Homo sapiens Vacuolar protein sorting-associated protein 72 homolog (VPS72)

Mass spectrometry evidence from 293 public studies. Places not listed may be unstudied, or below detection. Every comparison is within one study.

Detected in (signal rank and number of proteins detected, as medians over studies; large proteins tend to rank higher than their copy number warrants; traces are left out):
neurons — rank 1600 of 5800 (1 study)
double-positive cells — rank 1800 of 5800 (1 study)
Ishikawa cells — rank 2000 of 6800 (1 study)
CD4+ T cells — rank 2200 of 7700 (1 study)
neural progenitor cells — rank 2200 of 7300 (3 studies, 2100 to 3800)
A549 cells (Homo sapiens with Influenza A virus) — rank 2900 of 8800 (2 studies, 2600 to 3200)
PEO1 cells — rank 2600 of 6300 (1 study)
NBL-S cells — rank 2000 of 3900 (1 study)
prostate cancer cells — rank 3300 of 9600 (1 study)
HK-2 cells — rank 2300 of 4600 (2 studies, 1500 to 3100)
fibroblasts — rank 3000 of 7600 (1 study)
A2780 cells — rank 3000 of 7600 (2 studies, 1900 to 4100)
SK-MEL-147 cells — rank 3100 of 8000 (1 study)
BLM cells — rank 3100 of 7700 (1 study)
MAST109 cells — rank 3400 of 8700 (1 study)
Kasumi-1 cells — rank 2000 of 3000 (1 study)
KM12 cells — rank 3000 of 6700 (1 study)
VL-17A cells — rank 2900 of 6100 (1 study)
OV231 cells — rank 3100 of 7200 (1 study)
DAOY cells — rank 3100 of 7000 (1 study)
Mast97 cells — rank 3500 of 8700 (1 study)
MD55A3 cells — rank 3300 of 7700 (1 study)
breast tumor — rank 2600 of 4700 (2 studies, 2400 to 2700)
AMO-1 cells — rank 2400 of 3900 (2 studies, 1500 to 3300)
iPSC-derived cardiomyocytes — rank 4000 of 11000 (1 study)
telencephalic organoids — rank 3000 of 5900 (1 study)
T cells — rank 2800 of 5400 (1 study)
1321N1 cells — rank 4100 of 11000 (1 study)
OPM-2 cells — rank 3600 of 8100 (1 study)
LP-1 cells — rank 3600 of 8100 (1 study)
NLF cells — rank 2400 of 3600 (1 study)
Hep3B2.1-7 cells — rank 3200 of 6600 (1 study)
U-87 MG cells — rank 3600 of 7900 (2 studies, 2400 to 4700)
CD8+ CAR-T cells — rank 3200 of 6400 (1 study)
trophectoderm-like cells — rank 3800 of 8600 (1 study)
medulloblastoma tumor — rank 3800 of 8300 (1 study)
neural stem cells — rank 3800 of 8400 (2 studies, 2800 to 4800)
MM.1S cells — rank 3400 of 6900 (4 studies, 2600 to 4500)
CD34+ hematopoietic stem/progenitor cells — rank 3400 of 7000 (1 study)
skin tumor — rank 3400 of 6500 (1 study)
mobilized peripheral blood CD34+ cells — rank 3800 of 8300 (1 study)
leukemic stem/progenitor cells — rank 3700 of 7800 (1 study)
HEK293T cells — rank 3600 of 7000 (19 studies, middle half 3100 to 3800)
SW1463 cells — rank 3900 of 8600 (1 study)
OVCAR-3 cells — rank 4000 of 8700 (2 studies, 2600 to 5300)
KCNR cells — rank 4000 of 8700 (1 study)
K562 cells — rank 3600 of 7100 (13 studies, middle half 3200 to 4500)
LNCaP AI cells — rank 3500 of 6700 (1 study)
DKFZ-BT40 cells — rank 3200 of 5600 (1 study)
pancreatic cancer cells — rank 3400 of 6300 (1 study)
Flp-In 293 cells — rank 3800 of 7700 (1 study)
Huh7 cells (Homo sapiens with SARS coronavirus) — rank 3500 of 6500 (1 study)
A375 cells — rank 3900 of 8000 (5 studies, 1500 to 4800)
A375R cells — rank 3300 of 5600 (1 study)
cerebral organoids — rank 3600 of 6800 (3 studies, 3400 to 4500)
pluripotent stem cells — rank 3300 of 5600 (1 study)
PANC-1 cells — rank 4000 of 8200 (2 studies, 3700 to 4300)
medulloblastoma — rank 3900 of 7700 (2 studies, 3700 to 4100)
293T cells — rank 3900 of 7600 (1 study)
TIG-3 cells — rank 3600 of 6700 (1 study)
Huh7 cells (Homo sapiens with Severe acute respiratory syndrome coronavirus 2) — rank 3900 of 7600 (1 study)
Jurkat cells — rank 3900 of 7600 (6 studies, 3500 to 4800)
HEK293 cells — rank 3800 of 7200 (23 studies, middle half 3000 to 4200)
NCI-H660 cells — rank 4400 of 9500 (1 study)
H441 cells — rank 3900 of 7600 (1 study)
TT cells — rank 4100 of 8100 (1 study)
293T cells (Homo sapiens with Severe acute respiratory syndrome coronavirus 2) — rank 3900 of 7600 (1 study)
A549-ACE2 cells — rank 3600 of 6300 (1 study)
mammary epithelial and breast cancer cell lines — rank 3000 of 4300 (1 study)
QBI-293 cells — rank 3800 of 7000 (1 study)
Merkel cell carcinoma xenograft tumor (Homo sapiens with Mus musculus) — rank 4700 of 11000 (1 study)
mesenchymal stem cells — rank 3800 of 6800 (1 study)
NCI-H1975 cells — rank 4100 of 7900 (1 study)
Caco-2 cells — rank 3100 of 4500 (3 studies, 1600 to 5100)
MOLM-13 cells — rank 3700 of 6600 (2 studies, 2500 to 5000)
KBM-7 cells — rank 4000 of 7500 (1 study)
SK-MEL-2 cells — rank 3700 of 6600 (1 study)
RKO cells — rank 4000 of 7300 (2 studies, 3700 to 4300)
22Rv1 cells — rank 3800 of 6700 (3 studies, 2800 to 4300)
A549-ACE2 cells (Homo sapiens with Severe acute respiratory syndrome coronavirus 2) — rank 3700 of 6300 (1 study)
NCI-H2030 cells — rank 4200 of 7900 (1 study)
melanoma cells — rank 4000 of 7400 (1 study)
MRC-5 cells — rank 3600 of 5900 (1 study)
T-ALL cells — rank 4100 of 7500 (1 study)
HT-29 cells — rank 4300 of 8300 (4 studies, 3700 to 5200)
LS180 cells — rank 4900 of 11000 (1 study)
A549 cells — rank 4200 of 7900 (9 studies, middle half 3700 to 4500)
MM6 cells — rank 3600 of 5900 (1 study)
Huh7 cells — rank 4200 of 7900 (6 studies, 3400 to 5600)
KM12L4a cells — rank 3600 of 5600 (1 study)
A431 cells — rank 4300 of 8000 (2 studies, 4100 to 4400)
THP-1 cells — rank 3700 of 6000 (5 studies, 2100 to 4000)
cancer cell lines — rank 3900 of 6600 (1 study)
lung adenocarcinoma cells — rank 4000 of 7100 (2 studies, 2800 to 5300)
THP-1 macrophages — rank 3800 of 6300 (2 studies, 2700 to 4900)
LS174T cells — rank 3700 of 6000 (1 study)
iPSC-derived neurons — rank 4300 of 8100 (3 studies, 2900 to 5300)
HCT116 cells — rank 4300 of 8100 (8 studies, middle half 3500 to 4900)
HepG2 cells — rank 4300 of 7800 (11 studies, middle half 3800 to 4800)
NCI-H929 cells — rank 4500 of 8500 (1 study)
MCF-7 cells — rank 4200 of 7300 (12 studies, middle half 3200 to 4400)
OV81.2 cells — rank 4100 of 7200 (1 study)
DKFZ-BT66 cells — rank 3700 of 5700 (1 study)
NT2-D1 cells — rank 3500 of 5000 (1 study)
naive T cells — rank 3600 of 5400 (1 study)
MV4-11 cells — rank 4500 of 8400 (2 studies, 4100 to 4900)
PL-21 cells — rank 3700 of 5700 (1 study)
lymphoma cell lines — rank 4700 of 9100 (1 study)
LPS141 cells — rank 4500 of 8200 (1 study)
embryonic stem cells — rank 4700 of 9000 (3 studies, 4500 to 5100)
pancreas — rank 3900 of 6300 (2 studies, 3600 to 4300)
SK-N-BE(2) cells — rank 4100 of 6800 (2 studies, 3800 to 4300)
lentoid bodies — rank 4600 of 8700 (1 study)
Calu-3 cells — rank 4300 of 7400 (2 studies, 3900 to 4700)
induced pluripotent stem cells — rank 4400 of 7900 (9 studies, middle half 4100 to 4700)
BT-20 cells — rank 4500 of 8100 (1 study)
T-REx-293 cells — rank 4700 of 8900 (1 study)
SH-SY5Y cells — rank 4300 of 7500 (12 studies, middle half 3000 to 4600)
SK-MEL-28 cells — rank 5200 of 11000 (1 study)
EBC-1 cells — rank 4200 of 7100 (1 study)
SUM159PT cells — rank 4300 of 7200 (1 study)
HEK293 Flp-In cells — rank 4600 of 8400 (1 study)
colon organoids — rank 4200 of 6800 (1 study)
DLD-1 cells — rank 4900 of 9300 (2 studies, 4300 to 5500)
induced neurons — rank 4400 of 7600 (3 studies, 3900 to 5500)
OCI-AML3 cells — rank 3900 of 6000 (1 study)
MelJuSo cells — rank 4200 of 6700 (1 study)
BT-549 cells — rank 4300 of 7000 (1 study)
MEL202 R625G-DEG cells — rank 4600 of 7900 (1 study)
breast — rank 3900 of 5900 (1 study)
Calu-3 cells (Homo sapiens with Severe acute respiratory syndrome coronavirus 2) — rank 4500 of 7500 (2 studies, 4000 to 5000)
RS4;11 cells — rank 3900 of 5800 (1 study)
MRC-5 cells (Homo sapiens with Simian adenovirus Y25 with Severe acute respiratory syndrome coronavirus 2) — rank 4000 of 5900 (1 study)
choroid plexus organoids — rank 4100 of 6300 (1 study)
SW480 cells — rank 4600 of 7900 (5 studies, 2900 to 5300)
PLB-985 cells — rank 4000 of 5900 (1 study)
LNCaP cells — rank 4600 of 7700 (2 studies, 4000 to 5100)
HT-1080 cells — rank 4800 of 8500 (2 studies, 4600 to 5100)
KYSE-270 cells — rank 4800 of 8300 (1 study)
bone marrow plasma cells — rank 4000 of 5900 (1 study)
HFFF-TERT fibroblasts (Homo sapiens with human cytomegalovirus) — rank 4000 of 5800 (1 study)
HaCaT cells — rank 5000 of 9000 (2 studies, 4500 to 5400)
U2OS cells — rank 4600 of 7600 (5 studies, 2500 to 5600)
T47D cells — rank 4400 of 6900 (1 study)
AML cells — rank 4100 of 6000 (1 study)
MDA-MB-468 cells — rank 5500 of 11000 (1 study)
JJN-3 cells — rank 4900 of 8400 (1 study)
MDA-MB-231 cells — rank 4900 of 8500 (6 studies, 3500 to 5400)
N/TERT-1 keratinocytes — rank 4400 of 6900 (1 study)
NALM-6 cells — rank 4800 of 8100 (1 study)
RC-K8 cells — rank 4700 of 7800 (1 study)
Caco-2 cells (Homo sapiens with Severe acute respiratory syndrome coronavirus 2) — rank 4100 of 5900 (2 studies, 3100 to 5200)
endothelial colony forming cells — rank 4900 of 8300 (1 study)
SEM cells — rank 4900 of 8100 (1 study)
U-937 cells — rank 4200 of 6100 (2 studies, 4000 to 4400)
gastric cancer cell lines — rank 4700 of 7500 (1 study)
mammary xenograft tumor (Homo sapiens with Mus musculus) — rank 4900 of 8100 (1 study)
SNU-423 cells — rank 4400 of 6600 (1 study)
BT-474 cells — rank 4900 of 8000 (2 studies, 4200 to 5700)
PSN1 cells — rank 5200 of 8900 (1 study)
PC-3 cells — rank 4800 of 7500 (4 studies, 3700 to 5600)
H460 cells — rank 4500 of 6500 (1 study)
K029A cells — rank 4500 of 6600 (1 study)
giant cell tumor of bone cells — rank 4700 of 7000 (1 study)
iPSC-derived neuronal cells — rank 4900 of 7600 (1 study)
HAP1 cells — rank 4800 of 7400 (6 studies, 3400 to 6300)
Ramos cells — rank 4500 of 6600 (1 study)
1BR3-hTERT cells — rank 4800 of 7400 (1 study)
SU.86.86 cells — rank 5000 of 7900 (1 study)
GP2d cells — rank 4600 of 6700 (1 study)
osteosarcoma cells — rank 4800 of 7100 (1 study)
metastatic pancreatic ductal adenocarcinoma tumor — rank 4700 of 7000 (1 study)
peripheral blood mononuclear cells — rank 4600 of 6600 (1 study)
SNU-C5 cells — rank 5100 of 8000 (1 study)
SNU-C5 cells (Homo sapiens with Escherichia coli) — rank 5500 of 9100 (1 study)
embryoid bodies — rank 4900 of 7200 (1 study)
OCI-Ly1 cells — rank 5100 of 7900 (1 study)
SW620 cells — rank 4900 of 7300 (2 studies, 4600 to 5200)
iPSC-derived neural cells — rank 5300 of 8300 (1 study)
LS1034 cells — rank 5200 of 7900 (1 study)
BE(2)-C cells — rank 5000 of 7400 (1 study)
iPSC-derived astrocytes (Homo sapiens with JC polyomavirus) — rank 5100 of 7600 (1 study)
GAMG cells — rank 5000 of 7400 (1 study)
A-498 cells — rank 5100 of 7400 (1 study)
COR-L24 cells — rank 5500 of 8500 (1 study)
HFFF-TERT fibroblasts (Homo sapiens with Human betaherpesvirus 5) — rank 5400 of 7800 (1 study)
iPSC-derived macrophages — rank 6000 of 9100 (1 study)
foreskin fibroblasts — rank 6000 of 9000 (1 study)
lung — rank 6600 of 9800 (2 studies, 5800 to 7500)

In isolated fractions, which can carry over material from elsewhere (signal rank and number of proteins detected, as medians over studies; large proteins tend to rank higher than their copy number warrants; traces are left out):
IMR-90 cells, insoluble fraction — rank 530 of 7300 (1 study)
HEK293 cells, chromatin — rank 1200 of 4500 (1 study)
foreskin fibroblasts, nucleus — rank 1300 of 4500 (1 study)

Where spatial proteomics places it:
nucleus — NCI-H1975 cells, NCI-H2009 cells, HEK293 cells
nucleus, including speckles — HCC827 cells, NCI-H322 cells
chromatin — U2OS cells

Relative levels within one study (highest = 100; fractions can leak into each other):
embryoid bodies 100, embryonic stem cells 95, foreskin fibroblasts 55
TT cells 100, KYSE-270 cells 61, COR-L24 cells 48, SU.86.86 cells 48
HEK293T cells 100, Jurkat cells 70, SK-N-AS cells 58, CAL-33 cells 42
SK-MEL-147 cells 100, BLM cells 99, SK-MEL-2 cells 82, MCF7 cells 73, down to LPS141 cells 49
fractions of neural stem cells: nucleus 100, whole 24, cytosol 11
fractions of HEK293T cells: whole 100, microsomes 76, REEP5-positive ER membrane vesicles 29

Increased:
chronic heat stress 39 °C for 1 day vs 37 °C, wild type, in human HEK293T cells: 1.6× (n=3)
venetoclax-azacitidine resistant subline vs parental, in human HL-60 acute myeloid leukemia cells: 1.5× (n=4)
50 µM mitragynine (24 h) vs DMSO vehicle, in human HT-29 colorectal adenocarcinoma cells: 1.6× (n=5)
iPSC 201B7 vs parental dermal fibroblasts, in human induced pluripotent stem cells 201B7 vs human dermal fibroblasts HDF1388 in culture: 2.1× (n=3)
day 5 vs day 0 of doxycycline-induced NGN3 differentiation, in human NGN3-inducible iPSC-derived neurons (NGN3m line) differentiated in culture: 1.6× (n=3)
day 7 of differentiation vs day 0 iPSCs, in human Ff-I01 iPSCs differentiated into hepatocyte-like cells in 2D culture: 1.5× (n=3)
chronic BRAF-inhibitor resistant vs parental, both DMSO-treated, in human K029A melanoma cells: 1.4× (n=3)
palbociclib alone (enlarged) vs palbociclib plus Torin1 for 6 days, in human RPE1 cells arrested in G1 with palbociclib: 1.7× (n=3)
VZV infection (22 h) vs uninfected, in human SK-N-BE2 neuroblastoma cells: 1.7× (n=4)
VZV infection (30 h) vs uninfected, in human SK-N-BE2 neuroblastoma cells: 1.6× (n=4)

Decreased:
EBV infection (4 days) vs uninfected, in primary B cells isolated from human peripheral blood and cultured: 1.6× (n=3)
EBV infection (7 days) vs uninfected, in primary B cells isolated from human peripheral blood and cultured: 1.6× (n=3)
EBV infection (14 days) vs uninfected, in primary B cells isolated from human peripheral blood and cultured: 1.7× (n=3)
EBV infection (28 days) vs uninfected, in primary B cells isolated from human peripheral blood and cultured: 1.7× (n=3)
7 days storage vs immediate processing, citrate tube, in large extracellular vesicles isolated from blood plasma of healthy adults: quantified only in Citrate 0 d (n=3)
14 days on 2D polystyrene vs day 0, in CD34-positive hematopoietic stem cells from mobilized peripheral blood of healthy donors, expanded in vitro: 2.1× (n=4)
14 days on 3D PDMS scaffolds vs day 0, in CD34-positive hematopoietic stem cells from mobilized peripheral blood of healthy donors, expanded in vitro: 2.4× (n=4)
replicative senescent vs proliferative, both ATP-supplemented, in NP-40-insoluble fraction of human IMR90 lung fibroblasts: 1.9× (n=4)
Inflachromene (5 days) vs untreated, in proliferative early-passage human IMR90 lung fibroblasts: 1.7× (n=3)
replicative senescence vs proliferative cells, in human IMR90 lung fibroblasts: 1.5× (n=4)
day 4 vs day 0 of neuronal differentiation, in H9 human embryonic stem cells differentiating into induced neurons by NGN2 induction: 1.3× (n=2)
day 6 vs day 0 of neuronal differentiation, in H9 human embryonic stem cells differentiating into induced neurons by NGN2 induction: 1.4× (n=2)
day 8 vs day 0 of neuronal differentiation, in H9 human embryonic stem cells differentiating into induced neurons by NGN2 induction: 1.4× (n=2)
iPSC-derived endothelial cells (day 21) vs undifferentiated iPSCs, in human iPSC-derived endothelial cells vs human induced pluripotent stem cells: 7.9× (n=3)
day 10 of neuronal differentiation vs undifferentiated iPSCs, in human KOLF2.1J iPSCs differentiated into neurons in culture: 1.6× (n=5)
day 14 of neuronal differentiation vs undifferentiated iPSCs, in human KOLF2.1J iPSCs differentiated into neurons in culture: 1.9× (n=5)
day 21 of neuronal differentiation vs undifferentiated iPSCs, in human KOLF2.1J iPSCs differentiated into neurons in culture: 2.2× (n=5)
day 28 of neuronal differentiation vs undifferentiated iPSCs, in human KOLF2.1J iPSCs differentiated into neurons in culture: 3.1× (n=5)
HSV-1 (MOI 1, 5 days) vs mock infection, in human iPSC-derived (KOLF2.1J) neurons differentiated for 21 days: 1.9× (n=3)
day 21 of differentiation vs day 0 iPSCs, in human Ff-I01 iPSCs differentiated into hepatocyte-like cells in 2D culture: 1.9× (n=3)
heat shock (1 h recovery) vs mock shock, in NP-40-soluble proteins of human K562 cells: 1.4× (n=3)
heat shock (2 h recovery) vs mock shock, in NP-40-soluble proteins of human K562 cells: 1.3× (n=3)
MALAT1 knockdown vs negative control, in human LM3 hepatocellular carcinoma cells: quantified only in control (n=3)
STARD7 shRNA knockdown vs control shRNA, in human MCF7 breast cancer cells: 1.9× (n=3)
CD44 siRNA knockdown vs control, in human MDA-MB-231 breast cancer cells: 1.3× (n=3)
palbociclib (7 days) vs DMSO, in serum-containing medium, in human MDA-MB-231 breast cancer cells: 2.7× (n=2)
palbociclib (7 days) vs DMSO, serum-free medium for the last 24 h, in human MDA-MB-231 breast cancer cells: 2.4× (n=3)
radioresistant vs parental (radiosensitive), in human MDA-MB-231 triple-negative breast cancer cells: 2× (n=3)
Nutlin-3a (24 h) vs DMSO, in RFX7 knock-out cells, in human U2OS osteosarcoma cells: 1.6× (n=10)
aging vs control, in human WI-38 fibroblast cells: 2.6×

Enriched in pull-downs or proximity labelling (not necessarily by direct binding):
XIST RNA FISH+ labeling vs control, in streptavidin pull-downs of biotinylated proteins from fixed human cultured cells: quantified only in XIST FISH+ (n=3)
wild-type HA-N-MYC pull-down vs control pull-down, in anti-HA pull-downs from human HEK293 cells: 7× (n=2)
P44L HA-N-MYC pull-down vs control pull-down, in anti-HA pull-downs from human HEK293 cells: 11× (n=2)
BirA*Flag-tLT330 pull-down vs BirA*Flag alone, in streptavidin pull-downs from human HEK293 cells: 4× (n=3)
tLT330-BirA*Flag pull-down vs BirA*Flag alone, in streptavidin pull-downs from human HEK293 cells: 3.7× (n=3)
N-terminal BirA-PAX3-FOXO1 proximity labelling vs BirA alone, in streptavidin pull-downs of biotinylated proteins from human HEK293T cells: 2.5× (n=4)
organic solvent extraction followed by Ti4+-IMAC capture vs total cell lysate, in human 293T cells: quantified only in Ti4+-IMAC capture (n=3)
nucleosome pull-down vs empty beads, in streptavidin-bead pull-downs from human HEK293T cell lysate: quantified only in nucleosome (n=3)
chromatosome (unmodified H1.2) pull-down vs empty beads, in streptavidin-bead pull-downs from human HEK293T cell lysate: quantified only in chromatosome unmodified (n=3)
VPS72 antibody IP vs GFP antibody IP, in native mononucleosome chromatin immunoprecipitates from human HEK293T cells: quantified only in VPS72 IP (n=2)
TurboID-TAp53β pull-down vs TurboID alone, in streptavidin pull-downs from human U2OS Flp-In T-REx cells expressing TurboID fusions, induced with tetracycline for 24 h: quantified only in TAp53β (n=3)
TurboID-Δ133p53α pull-down vs TurboID alone, in streptavidin pull-downs from human U2OS Flp-In T-REx cells expressing TurboID fusions, induced with tetracycline for 24 h: quantified only in Δ133p53α (n=3)
TurboID-Δ133p53β pull-down vs TurboID alone, in streptavidin pull-downs from human U2OS Flp-In T-REx cells expressing TurboID fusions, induced with tetracycline for 24 h: quantified only in Δ133p53β (n=3)
TurboID-Δ40p53α pull-down vs TurboID alone, in streptavidin pull-downs from human U2OS Flp-In T-REx cells expressing TurboID fusions, induced with tetracycline for 24 h: quantified only in Δ40p53α (n=3)

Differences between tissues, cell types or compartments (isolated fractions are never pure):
nucleus vs cytosol, resting cells, in Homo sapiens CD4+ T cells: 9.2× higher (n=3)
nucleus vs cytoplasm in mock-infected cells, in Homo sapiens cultured cells: quantified only in mock nucleus (n=4)
foreskin fibroblasts vs H9 embryonic stem cells, in Homo sapiens: 1.7× lower (n=3)
nuclear vs cytoplasmic fraction, mock-infected, in Homo sapiens foreskin fibroblasts: quantified only in Nucleus mock (n=3)
nuclear fraction vs cytoplasmic fraction, in Homo sapiens HEK293F cells: quantified only in nucleus input (n=4)
microsomes vs cell lysate, in human HEK293T cells expressing cleavable epitope-tagged REEP5: 1.3× lower (n=3)
nucleus vs whole cell input, in human neural stem cells: 3.8× higher (n=4)
nucleus vs cytosol, in human neural stem cells: 7× higher (n=4)
hSYN1::dTomato+ neurons vs SOX2::EGFP+ progenitors at day 40, in Homo sapiens: 1.4× higher (n=3)

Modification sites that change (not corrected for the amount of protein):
S127 phosphorylation (Q15906): cisplatin for 24 h vs untreated, V5 control cells, in human OVCAR5 ovarian cancer cells: quantified only in V5 untreated (n=4)
T103 phosphorylation (Q15906): vvDD-IL2 vaccinia virus infection vs mock, in human PANC-1 pancreatic carcinoma cells: 1.4× lower (n=4)